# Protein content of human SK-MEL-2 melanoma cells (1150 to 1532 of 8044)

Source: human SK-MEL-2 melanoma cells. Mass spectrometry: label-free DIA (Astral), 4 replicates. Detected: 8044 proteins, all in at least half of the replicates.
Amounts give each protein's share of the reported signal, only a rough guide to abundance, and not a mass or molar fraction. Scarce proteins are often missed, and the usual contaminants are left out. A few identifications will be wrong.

HYOU1 Hypoxia up-regulated protein 1 [140 ppm]
SLC30A7 Zinc transporter 7 [140 ppm]
PPP2R2A Serine/threonine-protein phosphatase 2A 55 kDa regulatory subunit B alpha isoform [140 ppm]
UBLCP1 Ubiquitin-like domain-containing CTD phosphatase 1 [140 ppm]
NASP Nuclear autoantigenic sperm protein [140 ppm]
PAK2 Serine/threonine-protein kinase PAK 2 [140 ppm]
RRP9 U3 small nucleolar RNA-interacting protein 2 [140 ppm]
THEM6 Protein THEM6 [140 ppm]
TFAM Transcription factor A, mitochondrial [140 ppm]
AP1G1 AP-1 complex subunit gamma-1 [140 ppm]
MFSD12 Major facilitator superfamily domain-containing protein 12 [140 ppm]
HAT1 Histone acetyltransferase type B catalytic subunit [140 ppm]
SNX5 Sorting nexin-5 [140 ppm]
ITPA Inosine triphosphate pyrophosphatase [140 ppm]
PPP1CC Serine/threonine-protein phosphatase PP1-gamma catalytic subunit [140 ppm]
ATL3 Atlastin-3 [140 ppm]
ADSS2 Adenylosuccinate synthetase isozyme 2 [140 ppm]
MRPS18B Small ribosomal subunit protein mS40 [140 ppm]
NMT1 Glycylpeptide N-tetradecanoyltransferase 1 [140 ppm]
DIP2B Disco-interacting protein 2 homolog B [140 ppm]
EIF3K Eukaryotic translation initiation factor 3 subunit K [140 ppm]
CKAP4 Cytoskeleton-associated protein 4 [140 ppm]
MRPS28 Small ribosomal subunit protein bS1m [140 ppm]
PXN Paxillin [140 ppm]
ARF6 ADP-ribosylation factor 6 [140 ppm]
RBMXL1 RNA binding motif protein, X-linked-like-1 [140 ppm]
LLPH Protein LLP homolog [140 ppm]
VPS16 Vacuolar protein sorting-associated protein 16 homolog [140 ppm]
CZIB CXXC motif containing zinc binding protein [140 ppm]
VKORC1 Vitamin K epoxide reductase complex subunit 1 [140 ppm]
SERPINB6 Serpin B6 [140 ppm]
DCXR L-xylulose reductase [140 ppm]
HEBP1 Heme-binding protein 1 [140 ppm]
DPP9 Dipeptidyl peptidase 9 [140 ppm]
XRN2 5'-3' exoribonuclease 2 [140 ppm]
SSR1 Translocon-associated protein subunit alpha [140 ppm]
PGRMC2 Membrane-associated progesterone receptor component 2 [140 ppm]
SMC2 Structural maintenance of chromosomes protein 2 [140 ppm]
CELF1 CUGBP Elav-like family member 1 [140 ppm]
PSPH Phosphoserine phosphatase [140 ppm]
CAD Multifunctional protein CAD [140 ppm]
SKIC8 Superkiller complex protein 8 [140 ppm]
UBA3 NEDD8-activating enzyme E1 catalytic subunit [140 ppm]
SH3BGRL Adapter SH3BGRL [140 ppm]
MCM2 DNA replication licensing factor MCM2 [140 ppm]
PPP6C Serine/threonine-protein phosphatase 6 catalytic subunit [140 ppm]
MCM5 DNA replication licensing factor MCM5 [140 ppm]
TWF1 Twinfilin-1 [140 ppm]
PFAS Phosphoribosylformylglycinamidine synthase [140 ppm]
PITPNA Phosphatidylinositol transfer protein alpha isoform [140 ppm]
RAB8A Ras-related protein Rab-8A [140 ppm]
MYOF Myoferlin [140 ppm]
PBDC1 Protein PBDC1 [140 ppm]
ARL8B/ARL8A ADP-ribosylation factor-like protein 8B [140 ppm]
DHX30 ATP-dependent RNA helicase DHX30 [140 ppm]
POLR2E DNA-directed RNA polymerases I, II, and III subunit RPABC1 [140 ppm]
SRRM1 Serine/arginine repetitive matrix protein 1 [140 ppm]
TMCO1 Calcium load-activated calcium channel [140 ppm]
EPS8 Epidermal growth factor receptor kinase substrate 8 [140 ppm]
UBXN1 UBX domain-containing protein 1 [140 ppm]
ATP6V1C1 V-type proton ATPase subunit C 1 [140 ppm]
ILKAP Integrin-linked kinase-associated serine/threonine phosphatase 2C [140 ppm]
NGDN Neuroguidin [140 ppm]
WDR43 WD repeat-containing protein 43 [140 ppm]
STK10 Serine/threonine-protein kinase 10 [140 ppm]
SAAL1 Protein SAAL1 [130 ppm]
SPR Sepiapterin reductase [130 ppm]
HEATR1 HEAT repeat-containing protein 1 [130 ppm]
ACAA2 3-ketoacyl-CoA thiolase, mitochondrial [130 ppm]
DCPS m7GpppX diphosphatase [130 ppm]
CSNK2A2 Casein kinase II subunit alpha' [130 ppm]
PDE12 2',5'-phosphodiesterase 12 [130 ppm]
PUM3 Pumilio homolog 3 [130 ppm]
KLC1 Kinesin light chain 1 [130 ppm]
EDC4 Enhancer of mRNA-decapping protein 4 [130 ppm]
AFG3L2 Mitochondrial inner membrane m-AAA protease component AFG3L2 [130 ppm]
RAD23A UV excision repair protein RAD23 homolog A [130 ppm]
NUDT5 ADP-sugar pyrophosphatase [130 ppm]
PAFAH1B3 Platelet-activating factor acetylhydrolase IB subunit alpha1 [130 ppm]
CTBP2 C-terminal-binding protein 2 [130 ppm]
PPAN Suppressor of SWI4 1 homolog [130 ppm]
CEBPZ CCAAT/enhancer-binding protein zeta [130 ppm]
DCTN2 Dynactin subunit 2 [130 ppm]
KTN1 Kinectin [130 ppm]
UGGT1 UDP-glucose:glycoprotein glucosyltransferase 1 [130 ppm]
TOMM20 Mitochondrial import receptor subunit TOM20 homolog [130 ppm]
BRIX1 Ribosome biogenesis protein BRX1 homolog [130 ppm]
AP2A1 AP-2 complex subunit alpha-1 [130 ppm]
MTHFD2 Bifunctional methylenetetrahydrofolate dehydrogenase/cyclohydrolase, mitochondrial [130 ppm]
SKP1 S-phase kinase-associated protein 1 [130 ppm]
BRCC3 Lys-63-specific deubiquitinase BRCC36 [130 ppm]
HYPK Huntingtin-interacting protein K [130 ppm]
RPS26 Small ribosomal subunit protein eS26 [130 ppm]
LSM8 U6 snRNA-associated Sm-like protein LSm8 [130 ppm]
WWC3 Protein WWC3 [130 ppm]
CUL3 Cullin-3 [130 ppm]
THG1L Probable tRNA(His) guanylyltransferase [130 ppm]
CIRBP Cold-inducible RNA-binding protein [130 ppm]
CCDC86 Coiled-coil domain-containing protein 86 [130 ppm]
PHF6 PHD finger protein 6 [130 ppm]
ABCF2 ATP-binding cassette sub-family F member 2 [130 ppm]
HUWE1 E3 ubiquitin-protein ligase HUWE1 [130 ppm]
SDHA Succinate dehydrogenase [ubiquinone] flavoprotein subunit, mitochondrial [130 ppm]
COPS2 COP9 signalosome complex subunit 2 [130 ppm]
C11orf98 Uncharacterized protein C11orf98 [130 ppm]
CBX5 Chromobox protein homolog 5 [130 ppm]
NQO2 Ribosyldihydronicotinamide dehydrogenase [quinone] [130 ppm]
PPP1CA Serine/threonine-protein phosphatase PP1-alpha catalytic subunit [130 ppm]
ZC3H15 Zinc finger CCCH domain-containing protein 15 [130 ppm]
PCYOX1 Prenylcysteine oxidase 1 [130 ppm]
TBC1D15 TBC1 domain family member 15 [130 ppm]
HMGN5 High mobility group nucleosome-binding domain-containing protein 5 [130 ppm]
MCM6 DNA replication licensing factor MCM6 [130 ppm]
TUBB6 Tubulin beta-6 chain [130 ppm]
COPS5 COP9 signalosome complex subunit 5 [130 ppm]
TUBB4A/TUBB/TUBB4B/… Tubulin beta-4A chain [130 ppm]
SCAMP2 Secretory carrier-associated membrane protein 2 [130 ppm]
FAF1 FAS-associated factor 1 [130 ppm]
NDUFS3 NADH dehydrogenase [ubiquinone] iron-sulfur protein 3, mitochondrial [130 ppm]
POLR2H DNA-directed RNA polymerases I, II, and III subunit RPABC3 [130 ppm]
SH3KBP1 SH3 domain-containing kinase-binding protein 1 [130 ppm]
RRM1 Ribonucleoside-diphosphate reductase large subunit [130 ppm]
DDX47 Probable ATP-dependent RNA helicase DDX47 [130 ppm]
RDH14 Retinol dehydrogenase 14 [130 ppm]
TERF2IP Telomeric repeat-binding factor 2-interacting protein 1 [130 ppm]
RPL26L1 Ribosomal protein uL24-like [130 ppm]
IFI16 Gamma-interferon-inducible protein 16 [130 ppm]
GEMIN5 Gem-associated protein 5 [130 ppm]
SUPT5H Transcription elongation factor SPT5 [130 ppm]
GDI1 Rab GDP dissociation inhibitor alpha [130 ppm]
RFC2 Replication factor C subunit 2 [130 ppm]
NOC3L Nucleolar complex protein 3 homolog [130 ppm]
TRIR Telomerase RNA component interacting RNase [130 ppm]
TLN2 Talin-2 [130 ppm]
PLD1 Phospholipase D1 [130 ppm]
XPO5 Exportin-5 [130 ppm]
TCERG1 Transcription elongation regulator 1 [130 ppm]
RMDN1 Regulator of microtubule dynamics protein 1 [130 ppm]
NEMF Ribosome quality control complex subunit NEMF [130 ppm]
PPA2 Inorganic pyrophosphatase 2, mitochondrial [130 ppm]
DLAT Dihydrolipoyllysine-residue acetyltransferase component of pyruvate dehydrogenase complex, mitochondrial [130 ppm]
GNAI2 Guanine nucleotide-binding protein G(i) subunit alpha-2 [130 ppm]
VPS26A Vacuolar protein sorting-associated protein 26A [130 ppm]
LCMT1 Leucine carboxyl methyltransferase 1 [130 ppm]
NHP2 H/ACA ribonucleoprotein complex subunit 2 [130 ppm]
TSPAN3 Tetraspanin-3 [130 ppm]
PYCR2 Pyrroline-5-carboxylate reductase 2 [130 ppm]
MRPS9 Small ribosomal subunit protein uS9m [130 ppm]
DDX6 Probable ATP-dependent RNA helicase DDX6 [130 ppm]
EBNA1BP2 Probable rRNA-processing protein EBP2 [130 ppm]
MAPK1 Mitogen-activated protein kinase 1 [130 ppm]
POLDIP2 Polymerase delta-interacting protein 2 [120 ppm]
FAM210B Protein FAM210B, mitochondrial [120 ppm]
NAXE NAD(P)H-hydrate epimerase [120 ppm]
ATP5ME ATP synthase F(0) complex subunit e, mitochondrial [120 ppm]
GFUS GDP-L-fucose synthase [120 ppm]
NUDCD1 NudC domain-containing protein 1 [120 ppm]
ACTR1A Alpha-centractin [120 ppm]
ARHGEF1 Rho guanine nucleotide exchange factor 1 [120 ppm]
IST1 IST1 homolog [120 ppm]
PAPSS1 Bifunctional 3'-phosphoadenosine 5'-phosphosulfate synthase 1 [120 ppm]
PTPN23 Tyrosine-protein phosphatase non-receptor type 23 [120 ppm]
PURA Transcriptional activator protein Pur-alpha [120 ppm]
EXOSC10 Exosome complex component 10 [120 ppm]
PRPF6 Pre-mRNA-processing factor 6 [120 ppm]
GPS1 COP9 signalosome complex subunit 1 [120 ppm]
NDUFS7 NADH dehydrogenase [ubiquinone] iron-sulfur protein 7, mitochondrial [120 ppm]
DNPEP Aspartyl aminopeptidase [120 ppm]
DDX3Y ATP-dependent RNA helicase DDX3Y [120 ppm]
ACY1 Aminoacylase-1 [120 ppm]
PIN1 Peptidyl-prolyl cis-trans isomerase NIMA-interacting 1 [120 ppm]
AP2S1 AP-2 complex subunit sigma [120 ppm]
SMARCA5 SWI/SNF-related matrix-associated actin-dependent regulator of chromatin subfamily A member 5 [120 ppm]
UFD1 Ubiquitin recognition factor in ER-associated degradation protein 1 [120 ppm]
GTF2F2 General transcription factor IIF subunit 2 [120 ppm]
TRAPPC3 Trafficking protein particle complex subunit 3 [120 ppm]
DCTN1 Dynactin subunit 1 [120 ppm]
EFHD2 EF-hand domain-containing protein D2 [120 ppm]
GTF2I General transcription factor II-I [120 ppm]
EIF4A2 Eukaryotic initiation factor 4A-II [120 ppm]
RTRAF RNA transcription, translation and transport factor protein [120 ppm]
MARCKSL1 MARCKS-related protein [120 ppm]
MRPS26 Small ribosomal subunit protein mS26 [120 ppm]
CBFB Core-binding factor subunit beta [120 ppm]
FAF2 FAS-associated factor 2 [120 ppm]
GFM1 Elongation factor G, mitochondrial [120 ppm]
DNAJC7 DnaJ homolog subfamily C member 7 [120 ppm]
ZMPSTE24 CAAX prenyl protease 1 homolog [120 ppm]
ACSL4 Long-chain-fatty-acid--CoA ligase 4 [120 ppm]
DENR Density-regulated protein [120 ppm]
OXSR1 Serine/threonine-protein kinase OSR1 [120 ppm]
TMED1 Transmembrane emp24 domain-containing protein 1 [120 ppm]
IARS2 Isoleucine--tRNA ligase, mitochondrial [120 ppm]
UPF1 Regulator of nonsense transcripts 1 [120 ppm]
MBOAT7 Membrane-bound acylglycerophosphatidylinositol O-acyltransferase MBOAT7 [120 ppm]
ALDH3A2 Aldehyde dehydrogenase family 3 member A2 [120 ppm]
PSMG1 Proteasome assembly chaperone 1 [120 ppm]
FAM3C Protein FAM3C [120 ppm]
CIAPIN1 Anamorsin [120 ppm]
UBE2Z Ubiquitin-conjugating enzyme E2 Z [120 ppm]
TM9SF4 Transmembrane 9 superfamily member 4 [120 ppm]
S100B Protein S100-B [120 ppm]
SFXN3 Sideroflexin-3 [120 ppm]
RAB35 Ras-related protein Rab-35 [120 ppm]
TMED9 Transmembrane emp24 domain-containing protein 9 [120 ppm]
NDUFA10 NADH dehydrogenase [ubiquinone] 1 alpha subcomplex subunit 10, mitochondrial [120 ppm]
GMFB Glia maturation factor beta [120 ppm]
NUP205 Nuclear pore complex protein Nup205 [120 ppm]
HNRNPUL1 Heterogeneous nuclear ribonucleoprotein U-like protein 1 [120 ppm]
LARP1 La-related protein 1 [120 ppm]
GNL3L Guanine nucleotide-binding protein-like 3-like protein [120 ppm]
MRPL11 Large ribosomal subunit protein uL11m [120 ppm]
GRPEL1 GrpE protein homolog 1, mitochondrial [120 ppm]
QKI KH domain-containing RNA-binding protein QKI [120 ppm]
DNM2 Dynamin-2 [120 ppm]
GNL3 Guanine nucleotide-binding protein-like 3 [120 ppm]
STT3B Dolichyl-diphosphooligosaccharide--protein glycosyltransferase subunit STT3B [120 ppm]
MKI67 Proliferation marker protein Ki-67 [120 ppm]
DAD1 Dolichyl-diphosphooligosaccharide--protein glycosyltransferase subunit DAD1 [120 ppm]
CCDC50 Coiled-coil domain-containing protein 50 [120 ppm]
KPNA4 Importin subunit alpha-3 [120 ppm]
COX5A Cytochrome c oxidase subunit 5A, mitochondrial [120 ppm]
PGM3 Phosphoacetylglucosamine mutase [120 ppm]
RNF114 E3 ubiquitin-protein ligase RNF114 [120 ppm]
TIAL1 Nucleolysin TIAR [120 ppm]
MTHFD1L Monofunctional C1-tetrahydrofolate synthase, mitochondrial [120 ppm]
NDUFA4 Cytochrome c oxidase subunit NDUFA4 [120 ppm]
SGTA Small glutamine-rich tetratricopeptide repeat-containing protein alpha [120 ppm]
DHCR24 Delta(24)-sterol reductase [120 ppm]
SEPTIN11 Septin-11 [120 ppm]
POLR1A DNA-directed RNA polymerase I subunit RPA1 [120 ppm]
NCAPH Condensin complex subunit 2 [120 ppm]
CKAP5 Cytoskeleton-associated protein 5 [120 ppm]
NPLOC4 Nuclear protein localization protein 4 homolog [120 ppm]
RAB11A Ras-related protein Rab-11A [120 ppm]
EIF3A Eukaryotic translation initiation factor 3 subunit A [120 ppm]
U2SURP U2 snRNP-associated SURP motif-containing protein [110 ppm]
PPIH Peptidyl-prolyl cis-trans isomerase H [110 ppm]
VASP Vasodilator-stimulated phosphoprotein [110 ppm]
NT5DC1 5'-nucleotidase domain-containing protein 1 [110 ppm]
PTPA Serine/threonine-protein phosphatase 2A activator [110 ppm]
RAP1B/RAP1BL Ras-related protein Rap-1b [110 ppm]
WDR12 Ribosome biogenesis protein WDR12 [110 ppm]
SIGMAR1 Sigma non-opioid intracellular receptor 1 [110 ppm]
PFKL ATP-dependent 6-phosphofructokinase, liver type [110 ppm]
ESYT1 Extended synaptotagmin-1 [110 ppm]
TMPO Lamina-associated polypeptide 2, isoform alpha [110 ppm]
TXNDC12 Thioredoxin domain-containing protein 12 [110 ppm]
COX5B Cytochrome c oxidase subunit 5B, mitochondrial [110 ppm]
TXNRD2 Thioredoxin reductase 2, mitochondrial [110 ppm]
EIF2AK2 Interferon-induced, double-stranded RNA-activated protein kinase [110 ppm]
PRKAR1A cAMP-dependent protein kinase type I-alpha regulatory subunit [110 ppm]
NDUFB10 NADH dehydrogenase [ubiquinone] 1 beta subcomplex subunit 10 [110 ppm]
PMVK Phosphomevalonate kinase [110 ppm]
NUMA1 Nuclear mitotic apparatus protein 1 [110 ppm]
DRG1 Developmentally-regulated GTP-binding protein 1 [110 ppm]
NDUFS6 NADH dehydrogenase [ubiquinone] iron-sulfur protein 6, mitochondrial [110 ppm]
CCDC33 Coiled-coil domain-containing protein 33 [110 ppm]
ACO1 Cytoplasmic aconitate hydratase [110 ppm]
APOBEC3B/APOBEC3A DNA dC->dU-editing enzyme APOBEC-3B [110 ppm]
RAB33B Ras-related protein Rab-33B [110 ppm]
SLC27A3 Long-chain fatty acid transport protein 3 [110 ppm]
NCAPG Condensin complex subunit 3 [110 ppm]
CTNNA1 Catenin alpha-1 [110 ppm]
AGK Acylglycerol kinase, mitochondrial [110 ppm]
GALK1 Galactokinase [110 ppm]
DYNLT3 Dynein light chain Tctex-type 3 [110 ppm]
SMC1A Structural maintenance of chromosomes protein 1A [110 ppm]
HEXA Beta-hexosaminidase subunit alpha [110 ppm]
CAPN2 Calpain-2 catalytic subunit [110 ppm]
EML4 Echinoderm microtubule-associated protein-like 4 [110 ppm]
SNRPC U1 small nuclear ribonucleoprotein C [110 ppm]
PSMG2 Proteasome assembly chaperone 2 [110 ppm]
CHMP6 Charged multivesicular body protein 6 [110 ppm]
PSMD5 26S proteasome non-ATPase regulatory subunit 5 [110 ppm]
PRPF40A Pre-mRNA-processing factor 40 homolog A [110 ppm]
RAB27A Ras-related protein Rab-27A [110 ppm]
SORT1 Sortilin [110 ppm]
VAMP7 Vesicle-associated membrane protein 7 [110 ppm]
BOP1 Ribosome biogenesis protein BOP1 [110 ppm]
SDHB Succinate dehydrogenase [ubiquinone] iron-sulfur subunit, mitochondrial [110 ppm]
EMC6 ER membrane protein complex subunit 6 [110 ppm]
NSF Vesicle-fusing ATPase [110 ppm]
MOGS Mannosyl-oligosaccharide glucosidase [110 ppm]
NDUFA13 NADH dehydrogenase [ubiquinone] 1 alpha subcomplex subunit 13 [110 ppm]
DDX56 Probable ATP-dependent RNA helicase DDX56 [110 ppm]
RRP1 Ribosomal RNA processing protein 1 homolog A [110 ppm]
CCDC12 Coiled-coil domain-containing protein 12 [110 ppm]
PDCD5 Programmed cell death protein 5 [110 ppm]
HCFC1 Host cell factor 1 [110 ppm]
CWF19L1 CWF19-like protein 1 [110 ppm]
ACOT13 Acyl-coenzyme A thioesterase 13 [110 ppm]
ACAD9 Complex I assembly factor ACAD9, mitochondrial [110 ppm]
STIM1 Stromal interaction molecule 1 [110 ppm]
COPS6 COP9 signalosome complex subunit 6 [110 ppm]
RBM22 Pre-mRNA-splicing factor RBM22 [110 ppm]
FKBP15 FK506-binding protein 15 [110 ppm]
MOB1A/MOB1B MOB kinase activator 1A [110 ppm]
GHITM Growth hormone-inducible transmembrane protein [110 ppm]
SOD2 Superoxide dismutase [Mn], mitochondrial [110 ppm]
TPD52 Tumor protein D52 [110 ppm]
NIFK MKI67 FHA domain-interacting nucleolar phosphoprotein [110 ppm]
FAH Fumarylacetoacetase [110 ppm]
PC Pyruvate carboxylase, mitochondrial [110 ppm]
COG6 Conserved oligomeric Golgi complex subunit 6 [110 ppm]
CPSF3 Cleavage and polyadenylation specificity factor subunit 3 [110 ppm]
SACM1L Phosphatidylinositol-3-phosphatase SAC1 [110 ppm]
DECR1 2,4-dienoyl-CoA reductase [(3E)-enoyl-CoA-producing], mitochondrial [110 ppm]
POR NADPH--cytochrome P450 reductase [110 ppm]
CYB5A Cytochrome b5 [110 ppm]
NOL6 Nucleolar protein 6 [110 ppm]
NAPA Alpha-soluble NSF attachment protein [110 ppm]
POLR2L DNA-directed RNA polymerases I, II, and III subunit RPABC5 [110 ppm]
DNM1L Dynamin-1-like protein [110 ppm]
SH3GL1 Endophilin-A2 [110 ppm]
UBQLN1 Ubiquilin-1 [110 ppm]
RPL36A Large ribosomal subunit protein eL42 [110 ppm]
WDR3 WD repeat-containing protein 3 [110 ppm]
TMA16 Translation machinery-associated protein 16 [110 ppm]
PRRC1 Protein PRRC1 [110 ppm]
CLUH Clustered mitochondria protein homolog [110 ppm]
NAE1 NEDD8-activating enzyme E1 regulatory subunit [110 ppm]
SNX6 Sorting nexin-6 [110 ppm]
MRPS33 Small ribosomal subunit protein mS33 [110 ppm]
PFN3 Profilin-3 [110 ppm]
TBCE Tubulin-specific chaperone E [110 ppm]
LPXN Leupaxin [110 ppm]
PTTG1IP Pituitary tumor-transforming gene 1 protein-interacting protein [110 ppm]
EMG1 Ribosomal RNA small subunit methyltransferase NEP1 [110 ppm]
PURB Transcriptional regulator protein Pur-beta [110 ppm]
SRSF4 Serine/arginine-rich splicing factor 4 [110 ppm]
ISOC1 Isochorismatase domain-containing protein 1 [110 ppm]
DNAJB11 DnaJ homolog subfamily B member 11 [110 ppm]
DNAJC19 Mitochondrial import inner membrane translocase subunit TIM14 [110 ppm]
APRT Adenine phosphoribosyltransferase [110 ppm]
AK1 Adenylate kinase isoenzyme 1 [110 ppm]
ZRANB2 Zinc finger Ran-binding domain-containing protein 2 [110 ppm]
APOBEC3C DNA dC->dU-editing enzyme APOBEC-3C [110 ppm]
NAT10 RNA cytidine acetyltransferase [110 ppm]
ARHGEF2 Rho guanine nucleotide exchange factor 2 [100 ppm]
GRB2 Growth factor receptor-bound protein 2 [100 ppm]
RIDA 2-iminobutanoate/2-iminopropanoate deaminase [100 ppm]
ATXN2L Ataxin-2-like protein [100 ppm]
IPO9 Importin-9 [100 ppm]
SCFD1 Sec1 family domain-containing protein 1 [100 ppm]
ILVBL 2-hydroxyacyl-CoA lyase 2 [100 ppm]
SDCBP Syntenin-1 [100 ppm]
NDUFS5 NADH dehydrogenase [ubiquinone] iron-sulfur protein 5 [100 ppm]
UBA6 Ubiquitin-like modifier-activating enzyme 6 [100 ppm]
PRPF4 U4/U6 small nuclear ribonucleoprotein Prp4 [100 ppm]
SPARC SPARC [100 ppm]
UQCRQ Cytochrome b-c1 complex subunit 8 [100 ppm]
TBL3 Transducin beta-like protein 3 [100 ppm]
POLR2B DNA-directed RNA polymerase II subunit RPB2 [100 ppm]
TRPV2 Transient receptor potential cation channel subfamily V member 2 [100 ppm]
UCHL5 Ubiquitin carboxyl-terminal hydrolase isozyme L5 [100 ppm]
CNN2 Calponin-2 [100 ppm]
AGPS Alkyldihydroxyacetonephosphate synthase, peroxisomal [100 ppm]
PLPBP Pyridoxal phosphate homeostasis protein [100 ppm]
CUL4B Cullin-4B [100 ppm]
C9orf78 Splicing factor C9orf78 [100 ppm]
CACNA1E Voltage-dependent R-type calcium channel subunit alpha-1E [100 ppm]
ENAH Protein enabled homolog [100 ppm]
PTPN11 Tyrosine-protein phosphatase non-receptor type 11 [100 ppm]
ECI1 Enoyl-CoA delta isomerase 1, mitochondrial [100 ppm]
HDAC1 Histone deacetylase 1 [100 ppm]
GIPC1 PDZ domain-containing protein GIPC1 [100 ppm]
CASP3 Caspase-3 [100 ppm]
ABCF3 ATP-binding cassette sub-family F member 3 [100 ppm]
CYRIB CYFIP-related Rac1 interactor B [100 ppm]
EIF1/EIF1B Eukaryotic translation initiation factor 1 [100 ppm]
METTL1 tRNA (guanine-N(7)-)-methyltransferase [100 ppm]
NUP155 Nuclear pore complex protein Nup155 [100 ppm]
PGRMC1 Membrane-associated progesterone receptor component 1 [100 ppm]
TOP2B DNA topoisomerase 2-beta [100 ppm]
PPFIA1 Liprin-alpha-1 [100 ppm]
DNAJC9 DnaJ homolog subfamily C member 9 [100 ppm]
PGLS 6-phosphogluconolactonase [100 ppm]
SURF6 Surfeit locus protein 6 [100 ppm]
HMOX2 Heme oxygenase 2 [100 ppm]
DDX24 ATP-dependent RNA helicase DDX24 [100 ppm]
H1-10 Histone H1.10 [100 ppm]
DALRD3 DALR anticodon-binding domain-containing protein 3 [100 ppm]